## Proteins of the adult mouse frontal cortex [1-469 of 6567]

Frontal cortex was taken from adult mice carrying floxed Atxn2l alleles, with or without a tamoxifen-inducible Cre driven by the CamK2a promoter, which acts in forebrain excitatory neurons. All mice received tamoxifen at 2–3 months and were examined at about 9 months. ATXN2L is an RNA-binding protein of the Ataxin-2 family, and both genotypes are pooled here to describe the tissue as a whole.

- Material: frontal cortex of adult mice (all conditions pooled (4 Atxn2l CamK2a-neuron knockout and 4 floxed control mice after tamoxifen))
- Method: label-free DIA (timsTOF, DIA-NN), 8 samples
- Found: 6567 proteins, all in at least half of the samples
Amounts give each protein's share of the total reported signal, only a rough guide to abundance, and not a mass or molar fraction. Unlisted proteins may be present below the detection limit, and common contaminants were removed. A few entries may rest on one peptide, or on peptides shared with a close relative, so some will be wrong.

symbol	protein_name	share (%)	seen_in
ATP5F1A		1.3	8/8
TPI1		1.3	8/8
STXBP1		1.1	8/8
ATP1A3		0.97	8/8
YWHAZ		0.84	8/8
TUBB4B		0.74	8/8
ALDOA		0.68	8/8
YWHAE		0.66	8/8
ATP6V1E1		0.58	8/8
ATP5F1B		0.56	8/8
CFL1		0.55	8/8
HSPA8		0.52	8/8
ENO1		0.52	8/8
STX1B		0.48	8/8
VDAC1		0.45	8/8
STX1A		0.42	8/8
SLC1A2		0.42	8/8
ATP1B1		0.42	8/8
VDAC2		0.41	8/8
SYT1		0.4	8/8
NSF		0.4	8/8
DNM1		0.39	8/8
MBP		0.38	8/8
ATP1A2		0.38	8/8
COX6C		0.37	8/8
SYP		0.37	8/8
ATP6V1A		0.36	8/8
NCAM1		0.35	8/8
PACSIN1		0.34	8/8
AP2B1		0.32	8/8
PLP1		0.32	8/8
RAB3A		0.32	8/8
YWHAG		0.31	8/8
CLTC		0.31	8/8
YWHAQ		0.31	8/8
ENO2		0.3	8/8
GNAO1		0.3	8/8
SPTAN1		0.29	8/8
HSPD1		0.28	8/8
SNAP25		0.28	8/8
SYN1		0.28	8/8
YWHAH		0.28	8/8
VSNL1		0.28	8/8
SH3GL2		0.28	8/8
NDUFA4		0.27	8/8
TUBB3		0.27	8/8
CNP		0.26	8/8
CLTB		0.25	8/8
CAMK2A		0.25	8/8
GPI		0.24	8/8
HK1		0.24	8/8
ATP1B2		0.24	8/8
ATP6V1B2		0.24	8/8
ATP1A1		0.23	8/8
PRDX1		0.23	8/8
MDH2		0.23	8/8
PGK1		0.23	8/8
MDH1		0.22	8/8
ACO2		0.22	8/8
ATP6V0A1		0.22	8/8
GOT1		0.22	8/8
DPYSL2		0.22	8/8
SPTBN1		0.22	8/8
NEFL		0.22	8/8
MAPT		0.22	8/8
NEFM		0.21	8/8
UQCRB		0.21	8/8
NAPB		0.21	8/8
CYCS		0.21	8/8
SEPTIN7		0.2	8/8
ATP2B2		0.2	8/8
PKM		0.2	8/8
MIF		0.2	8/8
ATP6V1H		0.2	8/8
ATP5F1C		0.2	8/8
ATP6V0D1		0.2	8/8
GLUL		0.2	8/8
IMPA1		0.19	8/8
IDH3A		0.19	8/8
SLC17A7		0.19	8/8
PPP3CA		0.19	8/8
SRR		0.19	8/8
GAPDH		0.18	8/8
GNG2		0.18	8/8
NDUFS5		0.18	8/8
CKB		0.18	8/8
PFN2		0.18	8/8
DSTN		0.18	8/8
TUBB4A		0.18	8/8
UQCRC1		0.18	8/8
PAFAH1B1		0.17	8/8
SNAP91		0.17	8/8
EEF2		0.17	8/8
HSP90AA1		0.17	8/8
ENO3		0.17	8/8
ALDOC		0.16	8/8
GSTM5		0.16	8/8
ACTN1		0.16	8/8
TUBB		0.16	8/8
VDAC3		0.16	8/8
INA		0.16	8/8
COX5B		0.16	8/8
SUCLG1		0.16	8/8
NDUFV1		0.16	8/8
PCP4		0.16	8/8
PEBP1		0.16	8/8
NDRG2		0.16	8/8
ATP2B1		0.15	8/8
HNRNPA2B1		0.15	8/8
RHOB		0.15	8/8
LDHB		0.15	8/8
RAN		0.15	8/8
AP2M1		0.15	8/8
GLS		0.15	8/8
STIP1		0.15	8/8
MAP2		0.15	8/8
TNR		0.15	8/8
NDUFB10		0.15	8/8
CALR		0.15	8/8
ATP2B3		0.15	8/8
GOT2		0.14	8/8
UQCRC2		0.14	8/8
UCHL1		0.14	8/8
ADD1		0.14	8/8
GNB1		0.14	8/8
RPS14		0.14	8/8
ACTR2		0.14	8/8
PLCB1		0.14	8/8
DLD		0.14	8/8
MAP1B		0.14	8/8
SEPTIN11		0.14	8/8
SEPTIN3		0.14	8/8
QDPR		0.13	8/8
SUCLG2		0.13	8/8
ATP5PB		0.13	8/8
CNTN1		0.13	8/8
AP2S1		0.13	8/8
PPIA		0.13	8/8
SLC12A5		0.13	8/8
NTM		0.13	8/8
CAMK2B		0.13	8/8
H4C16		0.13	8/8
NME1		0.13	8/8
RPS3A		0.13	8/8
CAPZB		0.13	8/8
SYN2		0.12	8/8
CAMK2G		0.12	8/8
TUBB2B		0.12	8/8
PDHA1		0.12	8/8
ALB		0.12	8/8
TAGLN3		0.12	8/8
RHOA		0.12	8/8
SCAMP5		0.12	8/8
NDRG3		0.12	8/8
EPB41L3		0.12	8/8
IDH3G		0.12	8/8
RTN3		0.12	8/8
CRMP1		0.12	8/8
COX6B1		0.12	8/8
IDH3B		0.12	8/8
CLTA		0.12	8/8
GNB2		0.12	8/8
GSTP1		0.11	8/8
PGAM1		0.11	8/8
CPLX2		0.11	8/8
CAMKV		0.11	8/8
UBA1		0.11	8/8
HNRNPD		0.11	8/8
PPP2R1A		0.11	8/8
ATP2A2		0.11	8/8
PDHB		0.11	8/8
SDHA		0.11	8/8
ATP5ME		0.11	8/8
NDUFS1		0.11	8/8
CSRP1		0.11	8/8
DLST		0.11	8/8
SLC8A2		0.11	8/8
CA2		0.11	8/8
RPL34		0.11	8/8
AHCYL1		0.11	8/8
DNM1L		0.1	8/8
PRDX5		0.1	8/8
MAPK1		0.1	8/8
MAPRE3		0.1	8/8
CANX		0.1	8/8
HNRNPU		0.1	8/8
MYH10		0.1	8/8
HSPA5		0.1	8/8
PTGES3		0.1	8/8
NRGN		0.1	8/8
ATP4A		0.1	6/8
CAP1		0.099	8/8
ARPC2		0.099	8/8
SLC25A12		0.099	8/8
RAC1		0.098	8/8
SUCLA2		0.098	8/8
GPM6B		0.097	8/8
NDUFS2		0.097	8/8
DYNLRB1		0.097	8/8
VCP		0.097	8/8
HSPA9		0.096	8/8
TUBA4A		0.096	8/8
CORO1C		0.095	8/8
RPL7A		0.095	8/8
RAB2A		0.095	8/8
MAP1A		0.095	8/8
TUFM		0.095	8/8
NDUFS4		0.095	8/8
MAP2K1		0.094	8/8
RPH3A		0.094	8/8
RPS6		0.094	8/8
RAB7A		0.093	8/8
NONO		0.093	8/8
RPL10		0.093	8/8
CAMK2D		0.093	8/8
NAPG		0.093	8/8
YWHAB		0.093	8/8
PHYHIP		0.092	8/8
SPTBN2		0.092	8/8
SLC25A22		0.092	8/8
NAPA		0.091	8/8
ACTN4		0.091	8/8
RPS12		0.091	8/8
GNG3		0.091	8/8
ADD2		0.09	8/8
DMXL2		0.09	8/8
FTH1		0.09	8/8
ACOT7		0.09	8/8
PFKM		0.09	8/8
GLUD1		0.089	8/8
SARS1		0.089	8/8
SOD2		0.089	8/8
ATP6V1G2		0.088	8/8
DYNLL2		0.088	8/8
SLC25A3		0.088	8/8
MAP6		0.087	8/8
TSC22D1		0.087	8/8
GDI1		0.087	8/8
GNAI1		0.087	8/8
PCBP1		0.086	8/8
GPD1L		0.086	8/8
ANK2		0.086	8/8
GPM6A		0.086	8/8
HPRT1		0.086	8/8
ATP6V1C1		0.085	8/8
AP2A1		0.084	8/8
HSP90AB1		0.083	8/8
ATP6V1F		0.083	8/8
HNRNPAB		0.083	8/8
PURA		0.082	8/8
LDHA		0.082	8/8
HNRNPL		0.082	8/8
SCRN1		0.081	8/8
RAD23B		0.081	8/8
CCT3		0.081	8/8
RPS23		0.081	8/8
DMTN		0.081	8/8
IMMT		0.08	8/8
SYNGAP1		0.08	8/8
AHCY		0.08	8/8
HNRNPDL		0.079	8/8
LSAMP		0.079	8/8
CCT2		0.078	8/8
CACNA2D1		0.078	8/8
NDUFV2		0.078	8/8
DYNC1H1		0.078	8/8
PPP3R1		0.078	8/8
GAD2		0.078	8/8
DLG4		0.077	8/8
RPL23A		0.077	8/8
NDUFA7		0.077	8/8
PFN1		0.077	8/8
RPS3		0.076	8/8
ANXA5		0.076	8/8
LY6H		0.076	8/8
EWSR1		0.075	8/8
OTUB1		0.075	8/8
DLAT		0.075	8/8
DCLK1		0.075	8/8
PRDX6		0.075	8/8
NRN1		0.074	8/8
SLC25A5		0.074	8/8
CYFIP2		0.074	8/8
RPL32		0.074	8/8
CCT8		0.073	8/8
CPNE6		0.073	8/8
TPPP		0.073	8/8
NCKAP1		0.072	8/8
EPB41L1		0.072	8/8
CDC42		0.072	8/8
GRB2		0.072	8/8
VAPA		0.072	8/8
ATP5F1D		0.072	8/8
HNRNPK		0.071	8/8
PRDX3		0.071	8/8
RPL35		0.071	8/8
HNRNPA3		0.071	8/8
CAND1		0.07	8/8
CISD1		0.07	8/8
CMPK1		0.07	8/8
CORO1A		0.07	8/8
PPME1		0.07	8/8
KPNB1		0.07	8/8
RAP1GDS1		0.069	8/8
DPYSL4		0.069	8/8
PRKCG		0.069	8/8
PDIA3		0.068	8/8
SEPTIN4		0.068	8/8
ARF5		0.068	8/8
CADM2		0.068	8/8
SLC25A11		0.068	8/8
RPS2		0.068	8/8
OXCT1		0.068	8/8
TMOD2		0.068	8/8
ARPC5L		0.067	8/8
NACA		0.067	8/8
RPL19		0.067	8/8
MAPRE2		0.066	8/8
HSPA12A		0.066	8/8
SYNJ1		0.066	8/8
TPM3		0.066	8/8
PRKAR2A		0.066	8/8
S100B		0.065	8/8
MT1F		0.065	8/8
RPLP2		0.065	8/8
NLRX1		0.065	8/8
MTPN		0.065	8/8
RPS4X		0.064	8/8
TUBB2A		0.064	8/8
ABAT		0.064	8/8
DNAJC6		0.064	8/8
TPM1		0.064	8/8
MARCKS		0.064	8/8
COTL1		0.064	8/8
CAPZA2		0.064	8/8
CRYM		0.064	8/8
HRAS		0.063	8/8
RPS8		0.063	8/8
PHYHIPL		0.063	8/8
ANXA6		0.063	8/8
ARPC3		0.063	8/8
SV2A		0.063	8/8
SDHB		0.063	8/8
RAB3C		0.063	8/8
EEF1A2		0.063	8/8
TOMM22		0.062	8/8
PSMA3		0.062	8/8
NDUFAB1		0.062	8/8
TOMM70		0.062	8/8
SIRT2		0.062	8/8
EPN1		0.062	8/8
OGDH		0.062	8/8
RPS24		0.062	8/8
NAP1L1		0.062	8/8
NDUFA8		0.062	8/8
NDUFA10		0.061	8/8
MATR3		0.061	8/8
NCL		0.061	8/8
DNAJC5		0.061	8/8
RPS13		0.061	8/8
CDK5		0.06	8/8
HSPA4		0.06	8/8
SLC1A3		0.06	8/8
PPM1E		0.06	8/8
ATP6V1D		0.06	8/8
VAPB		0.06	8/8
AKR1A1		0.06	8/8
PYGB		0.06	8/8
MYL6		0.06	8/8
NCDN		0.059	8/8
RPL5		0.059	8/8
OAT		0.059	8/8
SNCA		0.059	8/8
NCALD		0.059	8/8
MAG		0.059	8/8
ARPC5		0.059	8/8
CTTN		0.059	8/8
RPL28		0.058	8/8
HSP90B1		0.058	8/8
RPS20		0.058	8/8
AKR1B1		0.058	8/8
FKBP1A		0.058	8/8
TIMM13		0.057	8/8
GNAQ		0.057	8/8
DDAH1		0.057	8/8
PIP4K2C		0.057	8/8
CD47		0.057	8/8
RPS19		0.056	8/8
RPL3		0.056	8/8
NDUFA13		0.056	8/8
KRAS		0.056	8/8
NEFH		0.056	8/8
AMPH		0.056	8/8
NRXN3		0.056	8/8
RAB33B		0.056	8/8
RPS9		0.056	8/8
TKT		0.056	8/8
BAIAP2		0.055	8/8
CCT7		0.055	8/8
RAB14		0.055	8/8
H1-0		0.055	8/8
OPA1		0.055	8/8
NFASC		0.055	8/8
PSD3		0.055	8/8
WBP2		0.055	8/8
PSMA1		0.054	8/8
RPL15		0.054	8/8
SFXN5		0.054	8/8
RPL21		0.054	8/8
PCSK1N		0.054	8/8
RHOG		0.054	8/8
SEPTIN5		0.054	8/8
CYRIB		0.054	8/8
MYO5A		0.054	8/8
ALDH6A1		0.054	8/8
CHMP4B		0.054	8/8
RGS7		0.054	8/8
SNRPD3		0.054	8/8
KIAA0513	KIAA0513	0.054	8/8
SLC44A1		0.054	8/8
ELOC		0.054	8/8
UQCRQ		0.054	8/8
EFHD2		0.054	8/8
SUGT1		0.053	8/8
SH3GLB2		0.053	8/8
PCCA		0.053	8/8
DCTN2		0.053	8/8
ABI1		0.053	8/8
PCMT1		0.053	8/8
PVALB		0.053	8/8
CADPS		0.053	8/8
BIN1		0.053	8/8
PPID		0.053	8/8
CS		0.053	8/8
SFXN3		0.053	8/8
BSN		0.052	8/8
ERC2		0.052	8/8
OMG		0.052	8/8
PSMA7		0.052	8/8
SRSF3		0.051	8/8
HAPLN1		0.051	8/8
GPD2		0.051	8/8
DUSP3		0.051	8/8
RPL31		0.051	8/8
PHGDH		0.051	8/8
STX12		0.051	8/8
WASF1		0.051	8/8
DLG1		0.05	8/8
WDR1		0.05	8/8
ARL3		0.05	8/8
CAP2		0.05	8/8
GSR		0.05	8/8
PHB2		0.05	8/8
NIPSNAP1		0.05	8/8
ROCK2		0.05	8/8
CRIP2		0.05	8/8
ETFA		0.05	8/8
CCT6B		0.05	8/8
UBE2V2		0.05	8/8
PRKAR2B		0.05	8/8
ARHGDIA		0.049	8/8
DBN1		0.049	8/8
RPL27A		0.049	8/8
RPL6		0.049	8/8
PSMA5		0.049	8/8
NRCAM		0.049	8/8
GPD1		0.049	8/8
GFAP		0.049	8/8
HOMER1		0.049	8/8

The most abundant proteins are glycolytic enzymes such as TPI1, ALDOA and ENO1, mitochondrial ATP synthase subunits, and synaptic vesicle machinery including STXBP1, syntaxins 1A and 1B, SYT1, SYP and SNAP25. Myelin proteins (MBP, PLP1, CNP) and the astrocytic glutamate transporter SLC1A2 are also prominent, so glia and white matter contribute alongside neurons. CAMK2A, a marker of cortical excitatory neurons, ranks among the top fifty.